Proteins co-precipitating with crosslinked EVI1 in human UCSD/AML1 acute myeloid leukemia cells

UCSD/AML1 is a GM-CSF-dependent acute myeloid leukemia cell line that carries a 3q26 abnormality and expresses high levels of the transcription factor EVI1 (MECOM). After formaldehyde crosslinking and chromatin shearing, endogenous EVI1 was immunoprecipitated (RIME). Spectral counts in the EVI1 pull-downs were compared with those in non-specific IgG pull-downs.

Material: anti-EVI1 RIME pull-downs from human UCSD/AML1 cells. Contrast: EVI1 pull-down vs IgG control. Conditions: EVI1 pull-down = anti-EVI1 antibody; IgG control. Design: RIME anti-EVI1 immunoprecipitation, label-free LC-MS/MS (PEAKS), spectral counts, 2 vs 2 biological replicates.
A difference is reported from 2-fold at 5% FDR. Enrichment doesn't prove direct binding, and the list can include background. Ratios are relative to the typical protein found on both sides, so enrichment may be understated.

Of 403 proteins compared, 47 were enriched.

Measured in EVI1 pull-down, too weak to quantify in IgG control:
* SERBP1  2/2 replicates
* RPL19  2/2 replicates
* RPL10  2/2 replicates
* RPL23A  2/2 replicates
* RPL18A  2/2 replicates
* RPL32  2/2 replicates
* RPS11  2/2 replicates
* RPL35  2/2 replicates
* SND1  2/2 replicates
* RPS15A  2/2 replicates
* TOP1  2/2 replicates
* RPS19  2/2 replicates
* RPS17  2/2 replicates
* FBL  2/2 replicates
* HMGB1  2/2 replicates
* HMGB2  2/2 replicates
* RPS14  2/2 replicates
* MECOM  2/2 replicates
* RPL31  2/2 replicates
* RPL36A  2/2 replicates
* RPL29  2/2 replicates
* NACA  2/2 replicates
* HP1BP3  2/2 replicates
* ABCF1  2/2 replicates
* PTPN6  2/2 replicates
* MTDH  2/2 replicates
* CENPV  2/2 replicates
* DDX21  2/2 replicates
* FKBP3  2/2 replicates
* RSL1D1  2/2 replicates
* IFI16  2/2 replicates
* RPS21  2/2 replicates
* NOP58  2/2 replicates
* RRBP1  2/2 replicates
* NMT1  2/2 replicates
* TOP2B  2/2 replicates
* RPS27  2/2 replicates
* HDLBP  2/2 replicates
* EIF3C  2/2 replicates
* EIF3CL  2/2 replicates
* RCC2  2/2 replicates
* BTF3  2/2 replicates
* G3BP2  2/2 replicates
* ISYNA1  2/2 replicates
* RPS27A  2/2 replicates
* EIF2S3  2/2 replicates
* USP10  2/2 replicates

The proteins found only with the EVI1 antibody are mostly ribosomal. They also include the mRNA-binding protein SERBP1, the nuclease-domain protein SND1, DNA topoisomerase 1 and the hematopoietic phosphatase PTPN6 (SHP-1). Ribosomal proteins are common background in crosslinked immunoprecipitations, so their co-purification should be read with caution.